Title: TG 54:7

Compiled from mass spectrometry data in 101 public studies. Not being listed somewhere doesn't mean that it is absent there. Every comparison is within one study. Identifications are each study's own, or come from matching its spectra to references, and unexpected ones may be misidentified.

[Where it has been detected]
- blood plasma (Homo sapiens); 17 studies
- liver (Mus musculus); 9 studies
- blood serum (Homo sapiens); 7 studies
- blood plasma (Mus musculus); 7 studies
- feces (Homo sapiens); 4 studies
- subcutaneous adipose tissue (Homo sapiens); 3 studies
- sciatic nerve (Mus musculus); 3 studies
- blood plasma (Rattus norvegicus); 3 studies
- breast cancer cell lines (Homo sapiens); 2 studies
- kidney cancer cell lines (Homo sapiens); 2 studies
- liver cancer cell lines (Homo sapiens); 2 studies
- prostate cancer cell lines (Homo sapiens); 2 studies
- stomach cancer cell lines (Homo sapiens); 2 studies
- thyroid cancer cells (Homo sapiens); 2 studies
- urinary tract cancer cells (Homo sapiens); 2 studies
- visceral adipose tissue (Homo sapiens); 2 studies
- Huh-7 Lok cells (Homo sapiens); 2 studies
- heart (Mus musculus); 2 studies
- cecal contents (Mus musculus); 2 studies
- retina (Mus musculus); 2 studies
- skeletal muscle (Mus musculus); 2 studies
- cerebral cortex (Mus musculus); 2 studies
- lung airways (Mus musculus); 2 studies
- blood serum (Mus musculus); 2 studies
- liver (Rattus norvegicus); 2 studies
- feces (microbial community with Homo sapiens); 2 studies
- eggs (Aedes albopictus); 1 study
- seed (Arabidopsis thaliana); 1 study
- autonomic ganglia cancer cell lines (Homo sapiens); 1 study
- biliary tract cancer cell lines (Homo sapiens); 1 study
- bone cancer cell lines (Homo sapiens); 1 study
- central nervous system cancer cell lines (Homo sapiens); 1 study
- endometrium cancer cell lines (Homo sapiens); 1 study
- haematopoietic and lymphoid cancer cell lines (Homo sapiens); 1 study
- large intestine cancer cell lines (Homo sapiens); 1 study
- lung cancer cell lines (Homo sapiens); 1 study
- esophagus cancer cell lines (Homo sapiens); 1 study
- ovary cancer cell lines (Homo sapiens); 1 study
- pancreas cancer cell lines (Homo sapiens); 1 study
- pleura cancer cell lines (Homo sapiens); 1 study
- salivary gland cancer cell lines (Homo sapiens); 1 study
- skin cancer cell lines (Homo sapiens); 1 study
- soft tissue cancer cell lines (Homo sapiens); 1 study
- upper aerodigestive tract cancer cell lines (Homo sapiens); 1 study
- adipocytes (Homo sapiens); 1 study
- dried blood spots (Homo sapiens); 1 study
- Huh7 cells (Homo sapiens); 1 study
- GSC 8-11 cells (Homo sapiens); 1 study
- pancreatic cyst fluid (Homo sapiens); 1 study
- skeletal muscle (Homo sapiens); 1 study
- muscle (Homo sapiens); 1 study
- AML cell lines (Homo sapiens); 1 study
- B-cell ALL cell lines (Homo sapiens); 1 study
- B-cell lymphoma cell lines (Homo sapiens); 1 study
- CML cell lines (Homo sapiens); 1 study
- Ewing sarcoma cell lines (Homo sapiens); 1 study
- T-cell ALL cell lines (Homo sapiens); 1 study
- T-cell lymphoma cell lines (Homo sapiens); 1 study
- bile duct cancer cell lines (Homo sapiens); 1 study
- colorectal cancer cell lines (Homo sapiens); 1 study
- endometrial cancer cell lines (Homo sapiens); 1 study
- esophageal cancer cell lines (Homo sapiens); 1 study
- giant cell tumor cells (Homo sapiens); 1 study
- glioma cells (Homo sapiens); 1 study
- other leukemia cell lines (Homo sapiens); 1 study
- NSCLC cell lines (Homo sapiens); 1 study
- small cell lung cancer cells (Homo sapiens); 1 study
- Burkitt lymphoma cell lines (Homo sapiens); 1 study
- diffuse large B-cell lymphoma cell lines (Homo sapiens); 1 study
- Hodgkin lymphoma cell lines (Homo sapiens); 1 study
- medulloblastoma cell lines (Homo sapiens); 1 study
- melanoma cell lines (Homo sapiens); 1 study
- mesothelioma cell lines (Homo sapiens); 1 study
- multiple myeloma cells (Homo sapiens); 1 study
- neuroblastoma cell lines (Homo sapiens); 1 study
- osteosarcoma cell lines (Homo sapiens); 1 study
- ovarian cancer cell lines (Homo sapiens); 1 study
- pancreatic cancer cell lines (Homo sapiens); 1 study
- soft tissue sarcoma cells (Homo sapiens); 1 study
- upper aerodigestive cancer cells (Homo sapiens); 1 study
- K562 cells (Homo sapiens); 1 study
- tongue (Homo sapiens); 1 study
- BT-549 cells (Homo sapiens); 1 study
- breast milk (Homo sapiens); 1 study
- liver (Homo sapiens); 1 study
- prostate (Homo sapiens); 1 study
- BE(2) cells (Homo sapiens); 1 study
- CHLA-122 cells (Homo sapiens); 1 study
- CHLA-15 cells (Homo sapiens); 1 study
- hepatocytes (Homo sapiens); 1 study
- HCT116 cells (Homo sapiens); 1 study
- brain organoids (Homo sapiens); 1 study
- thyroid (Homo sapiens); 1 study
- aortic valve (Homo sapiens); 1 study
- frontal cortex (Homo sapiens); 1 study
- Hep3B cells (Homo sapiens); 1 study
- HT-1080 cells (Homo sapiens); 1 study
- proximal small intestine (Mus musculus); 1 study
- distal small intestine (Mus musculus); 1 study
- dorsal root ganglion (Mus musculus); 1 study
- macrophages (Mus musculus); 1 study
- epididymal adipose tissue (Mus musculus); 1 study
- cecum (Mus musculus); 1 study
- cecum (Mus musculus with Bacteroides thetaiotaomicron); 1 study
- kidney (Mus musculus); 1 study
- blood serum (Mus musculus with Toxoplasma gondii); 1 study
- heart ventricle (Mus musculus); 1 study
- MC38 tumor (Mus musculus); 1 study
- visceral adipose tissue (Mus musculus); 1 study
- feces (Mus musculus); 1 study
- CD4+ T cells (Mus musculus); 1 study
- portal vein plasma (Mus musculus); 1 study
- supraspinatus muscle (Rattus norvegicus); 1 study
- distal colon (Rattus norvegicus); 1 study
- colon (Rattus norvegicus); 1 study
- blood serum (Rattus norvegicus); 1 study
- heart (Rattus norvegicus); 1 study
- kidney (Rattus norvegicus); 1 study
- lung (Rattus norvegicus); 1 study
- fruit (Solanum lycopersicum); 1 study

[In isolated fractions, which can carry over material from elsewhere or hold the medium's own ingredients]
- corpus luteum, lipid droplets (Bos taurus); 1 study
- culture medium (Homo sapiens); 1 study
- skeletal muscle, mitochondria (Homo sapiens); 1 study
- frontal cortex, extracellular vesicles (Homo sapiens); 1 study
- kidney cortex, mitochondria (Rattus norvegicus); 1 study

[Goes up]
- calcific vs mildly diseased section — tricuspid aortic valve tissue from female patients with fibro-calcific aortic valve disease — 1.6x (n=6)
- db/db diabetic vs db/m control — blood plasma of mice — 1.6x (n=5)
- GLA-rich borage oil meal vs control fat meal, both at 2 h — blood plasma of healthy adults in a meal-challenge crossover study — 4.8x (n=20)
- GLA-rich borage oil meal vs control fat meal, both at 4 h — blood plasma of healthy adults in a meal-challenge crossover study — 4.7x (n=20)
- 2 h after GLA-rich meal vs fasting baseline — blood plasma of healthy adults in a meal-challenge crossover study — 9.1x (n=22)
- 2 h vs 0 h after a gamma-linolenic acid (borage oil) meal — blood plasma of healthy adult volunteers — 11x (n=22)
- 4 h vs 0 h after a gamma-linolenic acid (borage oil) meal — blood plasma of healthy adult volunteers — 9.4x (n=22)
- gamma-linolenic acid (borage oil) meal vs control-fat meal, 2 h after the meal — blood plasma of healthy adult volunteers — 5.7x (n=20)
- gamma-linolenic acid (borage oil) meal vs control-fat meal, 4 h after the meal — blood plasma of healthy adult volunteers — 5.6x (n=20)
- 2 h after GLA-rich borage oil meal vs before the meal — blood plasma of healthy adults — 11x (n=22)
- 4 h after GLA-rich borage oil meal vs before the meal — blood plasma of healthy adults — 10x (n=22)
- GLA-rich borage oil meal vs control fat meal, both 2 h after the meal — blood plasma of healthy adults — 5.8x (n=20)
- GLA-rich borage oil meal vs control fat meal, both 4 h after the meal — blood plasma of healthy adults — 5.2x (n=20)
- 2 h vs 0 h after gamma-linolenic acid fat meal — blood plasma of healthy adults — 13x (n=22)
- 4 h vs 0 h after gamma-linolenic acid fat meal — blood plasma of healthy adults — 11x (n=22)
- gamma-linolenic acid fat meal vs control fat meal, 2 h after the meal — blood plasma of healthy adults — 5.8x (n=20)
- gamma-linolenic acid fat meal vs control fat meal, 4 h after the meal — blood plasma of healthy adults — 5.5x (n=20)
- 2 h vs 0 h after a gamma-linolenic acid-rich fat meal — blood plasma of healthy adults — 11x (n=22)
- 4 h vs 0 h after a gamma-linolenic acid-rich fat meal — blood plasma of healthy adults — 8.7x (n=22)
- gamma-linolenic acid-rich fat vs control fat meal, 2 h after the meal — blood plasma of healthy adults — 4x (n=20)
- gamma-linolenic acid-rich fat vs control fat meal, 4 h after the meal — blood plasma of healthy adults — 3.9x (n=20)
- GLA fat meal (4 h) vs control fat meal (4 h) — blood plasma of healthy adult volunteers — 5.4x (n=20)
- 4 h after GLA fat meal vs baseline — blood plasma of healthy adult volunteers — 10x (n=22)
- 2 h vs 0 h after gamma-linolenic acid fat meal — blood plasma of healthy adult humans — 14x (n=22)
- 4 h vs 0 h after gamma-linolenic acid fat meal — blood plasma of healthy adult humans — 13x (n=22)
- gamma-linolenic acid fat meal vs control fat meal, at 2 h — blood plasma of healthy adult humans — 6.9x (n=20)
- gamma-linolenic acid fat meal vs control fat meal, at 4 h — blood plasma of healthy adult humans — 6.4x (n=20)
- GLA-rich borage oil meal vs control fat meal, 4 h after the meal — blood plasma of healthy adults — 5.8x (n=20)
- 2 h after GLA-rich borage oil meal vs before the meal — blood plasma of healthy adults — 16x (n=22)
- 4 h after GLA-rich borage oil meal vs before the meal — blood plasma of healthy adults — 14x (n=22)
- gamma-linolenic acid (borage oil) meal vs control fat meal, both at 2 h — blood plasma of healthy adults — 5.5x (n=20)
- gamma-linolenic acid (borage oil) meal vs control fat meal, both at 4 h — blood plasma of healthy adults — 5x (n=20)
- 4 h after gamma-linolenic acid (borage oil) meal vs before the meal — blood plasma of healthy adults — 8.3x (n=22)
- streptozotocin-induced diabetes (16 weeks) vs non-diabetic vehicle — blood plasma of adult male FVB/NJ mice — 4.8x (n=6)
- repeated closed-head impacts vs sham, 4 h after — serum of adult male and female Sprague-Dawley rats — 1.6x (n=11)
- PTEN, TP53, CDKN2A and CDKN2B knockout vs wild type, both 1 month old — human iPSC-derived brain organoids — 2.2x (n=5)
- PTEN and TP53 knockout vs wild type, both 4 months old — human iPSC-derived brain organoids — 4.2x (n=5)
- PTEN, TP53, CDKN2A and CDKN2B knockout vs wild type, both 4 months old — human iPSC-derived brain organoids — 3.7x (n=5)
- eleostearic acid (25 µM, 8 h) vs vehicle, both with non-targeting siRNA — human BT-549 breast cancer cells — 18x (n=3)
- eleostearic acid (25 µM, 8 h) vs vehicle, both with ACSL1 siRNA — human BT-549 breast cancer cells — 16x (n=3)
- Th17 conditions vs no added cytokines, wild type — in vitro differentiated CD4+ T cells from wild-type C57BL/6 mice — 2.9x (n=3)
- fish oil vs control — colon of rats — 6.4x (n=3)
- fish oil vs no fish oil, both with AOM — colon of rats — 6.5x (n=3)
- fish oil vs no fish oil, without tumor — distal colon of rats — 6.1x (n=3)
- fish oil vs no fish oil, with tumor — distal colon of rats — 8.1x (n=3)
- high-fat diet vs control diet, at 16 weeks — dorsal root ganglia of male C57BL/6 mice — 7.6x (n=10)
- high-fat diet vs control diet, at 24 weeks — dorsal root ganglia of male C57BL/6 mice — 3.8x (n=10)
- vegan diet vs omnivore diet — stool of healthy adult volunteers — 2x (n=8)
- age 24 months vs birth — feces of infants and young children — 21x (n=40)
- outer layer of 3D spheroid vs 2D monolayer — human HCT 116 colon carcinoma cells — 17x (n=4)
- oleic acid (24 h) vs basal medium, in wild-type PNPLA3 cells — human Hep3B cells expressing wild-type PNPLA3 — 2.6x (n=12)
- oleic acid (24 h) vs basal medium, in PNPLA3(I148M) cells — human Hep3B cells expressing PNPLA3(I148M) — 2x (n=12)
- maternal high-fat diet vs maternal control diet, offspring on control diet — liver of adult male C57BL/6 mice — 5.6x (n=5)
- db/db diabetic vs db/m control — sciatic nerve of mice — 2.8x (n=10)
- obese vs lean, subcutaneous depot — subcutaneous white adipose tissue pools from humans — 3.5x (n=3)
- obese vs lean, visceral depot — visceral white adipose tissue pools from humans — 2.1x (n=3)

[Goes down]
- saturated fat diet (4 weeks) vs baseline — blood plasma from adult women — 2.5x (n=7)
- high-fat diet with placebo vs chow diet — plasma of C57BL/6J mice from Jackson Laboratory — 3.5x (n=3)
- high-fat diet with placebo vs chow diet — plasma of 129S1/SvImJ mice from Jackson Laboratory — 5x (n=4)
- high-fat diet with placebo vs chow diet — plasma of 129S6/SvEvTac mice from Taconic Farms — 7.1x (n=4)
- isoproterenol-induced myocardial ischemia vs control — plasma of male Sprague-Dawley rats — 2.4x (n=6)
- lauric acid-rich diet vs normal chow, both with vehicle — plasma of female mice with experimental autoimmune encephalomyelitis — 6.9x (n=9)
- high-fat diet vs low-fat control diet, before meal — blood plasma of rats fed a high-fat diet vs blood plasma of rats fed a low-fat control diet — 2.2x (n=10)
- high-fat diet vs low-fat control diet, after meal — blood plasma of rats fed a high-fat diet vs blood plasma of rats fed a low-fat control diet — 2.1x (n=10)
- myriocin vs no myriocin, both on trans-unsaturated high-fat diet — blood plasma of Ldlr-/- mice fed a high-fat diet enriched in trans unsaturated fatty acids — 2x (n=10)
- alkylglycerol diet vs standard chow, in dilated cardiomyopathy — blood plasma of 26-week-old female mice — 1.8x (n=7)
- alkylglycerol diet vs standard chow, in non-transgenic mice — blood plasma of 26-week-old female mice — 2.8x (n=11)
- alkylglycerol diet vs standard chow, in dilated cardiomyopathy — blood plasma of 26-week-old male mice — 1.8x (n=8)
- humanization with healthy human stool vs germ-free — cecal contents of germ-free mice — 2.6x (n=4)
- diet reversal to 10% fat vs continued high-fat diet, at 24 weeks — dorsal root ganglia of male C57BL/6 mice — 4.1x (n=10)
- diet reversal to 10% fat vs continued high-fat diet, both with streptozotocin, at 24 weeks — dorsal root ganglia of male C57BL/6 mice — 2.6x (n=10)
- diabetes vs non-diabetic controls — dried blood spots from older men — 2.9x (n=5)
- exclusive enteral nutrition diet vs omnivore diet — stool of healthy adult volunteers — 6.3x (n=10)
- moderate/severe vs mild disease activity at week 0, before treatment — stool of children with ulcerative colitis — 4.7x (n=12)
- dilated cardiomyopathy vs non-transgenic, both on standard chow — ventricles of 26-week-old female mice — 2.1x (n=8)
- alkylglycerol diet vs standard chow, in non-transgenic mice — ventricles of 26-week-old female mice — 1.7x (n=11)
- aged (112 weeks) vs young (8 weeks) — liver of male C57BL/6J mice — 1.6x (n=5)
- macrophage Hif1a knockout vs wild type, maternal high-fat diet and control diet for offspring — liver of adult male C57BL/6 mice — 9.2x (n=5)
- TgLC (tamoxifen-induced LIF) vs TgL control, both fasted — liver of TgL and TgLC transgenic mice injected with tamoxifen — 1.6x (n=8)
- trans-fatty-acid vs cis-fatty-acid high-fat diet — liver of Ldlr-/- mice — 2.6x (n=10)
- house dust mite sensitization vs saline, filtered air — microdissected lung airways of adult male BALB/c mice — 2.1x (n=8)
- high fat diet vs control diet — visceral adipose tissue of C57BL/6 mice bearing MC38 tumors — 3.9x (n=5)